Hpcal1 (Hippocalcin-like protein 1) in Rattus norvegicus [P62749]

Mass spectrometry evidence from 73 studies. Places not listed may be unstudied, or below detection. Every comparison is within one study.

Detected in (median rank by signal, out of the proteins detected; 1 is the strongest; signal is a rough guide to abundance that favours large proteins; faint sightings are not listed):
medial amygdala — no. 300 of 4500 (1 study)
trigeminal ganglion — no. 320 of 4800 (1 study)
neocortex — no. 330 of 3300 (1 study)
cerebellar white matter — no. 400 of 4900 (1 study)
lung — no. 420 of 5100 (3 studies, 350 to 1100)
brain — no. 360 of 3300 (7 studies, 88 to 910)
cerebral cortex — no. 400 of 3900 (1 study)
urine — no. 300 of 1900 (1 study)
prostate — no. 500 of 3900 (1 study)
NR8383 cells — no. 490 of 3700 (2 studies, 360 to 620)
astrocytes — no. 550 of 3700 (1 study)
cerebellum molecular layer — no. 760 of 5100 (1 study)
NR8383 macrophages — no. 400 of 1300 (1 study)
spinal cord — no. 940 of 5500 (4 studies, 630 to 1900)
spleen — no. 640 of 2600 (1 study)
bone marrow mesenchymal stromal cells — no. 1100 of 7300 (1 study)
cortical neurons — no. 820 of 3300 (2 studies, 780 to 850)
INS-1E cells — no. 1500 of 10000 (1 study)
neurointermediate lobe of pituitary — no. 1300 of 7400 (2 studies, 880 to 1800)
spinal dorsal horn — no. 660 of 1700 (1 study)
kidney — no. 1100 of 4000 (6 studies, 770 to 2500)
kidney tubules — no. 1400 of 5900 (1 study)
glomerulus — no. 1500 of 6200 (1 study)
INS-1 832/13 cells — no. 1100 of 3200 (1 study)
cardiomyocytes — no. 1300 of 4700 (2 studies, 1300 to 1400)
thymus — no. 1300 of 3800 (1 study)
nucleus accumbens — no. 1600 of 5900 (2 studies, 740 to 2500)
lateral septum — no. 1300 of 3800 (1 study)
C6 cells — no. 710 of 1100 (2 studies, 520 to 890)
cultured neuronal cells — no. 1800 of 6300 (1 study)
hippocampus — no. 1500 of 4400 (9 studies, middle half 1100 to 2300)
Sertoli cells — no. 1600 of 4400 (1 study)
INS-1 cells — no. 1800 of 4600 (1 study)
heart primordium — no. 2200 of 7200 (1 study)
ovary — no. 1300 of 2400 (1 study)
testis — no. 1500 of 3000 (4 studies, 940 to 2800)
left atrium — no. 2000 of 5600 (1 study)
right ventricle — no. 2100 of 5300 (1 study)
right atrium — no. 2200 of 5700 (1 study)
primitive heart tube — no. 2500 of 7100 (1 study)
frontal cortex — no. 2400 of 5800 (2 studies, 2200 to 2500)
left ventricle — no. 2400 of 5400 (1 study)
heart — no. 2200 of 4400 (7 studies, 720 to 2500)
PC12 cells — no. 2100 of 3900 (1 study)
RCS cells — no. 1900 of 3400 (1 study)
atrial cardiomyocytes — no. 2300 of 4400 (1 study)
medial prefrontal cortex — no. 2600 of 4500 (1 study)
submandibular gland — no. 2600 of 4700 (1 study)
heart left ventricle — no. 2300 of 3400 (3 studies, 1800 to 2300)

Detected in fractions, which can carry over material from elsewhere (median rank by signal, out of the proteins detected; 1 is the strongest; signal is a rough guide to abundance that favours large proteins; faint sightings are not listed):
L6 myoblasts, membranes — no. 400 of 6200 (1 study)
brain, synaptic vesicles — no. 380 of 2300 (2 studies, 320 to 440)
INS-1E cells, cytoplasm — no. 740 of 6800 (1 study)
INS-1E cells, nucleus — no. 2700 of 9300 (1 study)

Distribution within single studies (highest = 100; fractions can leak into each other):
lung 100, brain 92, spleen 41, testis 30, down to liver 5
lung 100, kidney 35, testis 29, skeletal muscle 26
tumor cell spheroids 100, angiotumoroids 92, microvascular fragment spheroids 45
fractions of INS-1E cells: cytoplasm 100, whole 33, nucleus 15, membranes 4

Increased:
angiotumoroid (tumor cells plus microvascular fragments) vs microvascular fragment spheroid, in angiotumoroids of primary rat breast tumor cells co-cultured with adipose-derived microvascular fragments in low-attachment culture vs spheroids of rat adipose-derived microvascular fragments grown in low-attachment culture: 2× (n=4)
NHE6 knockout vs wild type, in hippocampus of 8.5-month-old male rats: 1.3× (n=7)
ATG5 knockout vs wild type, in rat PC12 cells (total cell lysate): 1.7× (n=3)

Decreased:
bile acid diet (1% w/w, 10 days) vs control diet, in colonic epithelial cells isolated from male Wistar Munich rats: 1.5× (n=5)
3 days of differentiation vs undifferentiated myoblasts, in membrane-enriched fraction of rat L6 myoblast cell line differentiated into myotubes: 1.3× (n=3)
7-day myotubes vs undifferentiated myoblasts, in membrane-enriched fraction of rat L6 myoblast cell line differentiated into myotubes: 1.8× (n=3)

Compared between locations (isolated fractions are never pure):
synaptic vesicle fraction vs synaptosome fraction, in Rattus norvegicus brain: 2× lower (n=3)
brain vs liver, in Rattus norvegicus: quantified only in brain (n=3)
cytoplasm vs total lysate, in Rattus norvegicus INS-1E cells: 2.2× higher (n=3)
membrane fraction vs total lysate, in Rattus norvegicus INS-1E cells: 8× lower (n=3)
nucleus vs total lysate, in Rattus norvegicus INS-1E cells: 2.2× lower (n=3)
kidney vs lung, in Rattus norvegicus: 3× lower (n=8, technical repeats)
kidney vs liver, in Rattus norvegicus: quantified only in kidney (n=3)
liver vs brain, in Rattus norvegicus: 20× lower (n=8, technical repeats)
lung vs kidney, in Rattus norvegicus: 2.6× higher (n=4)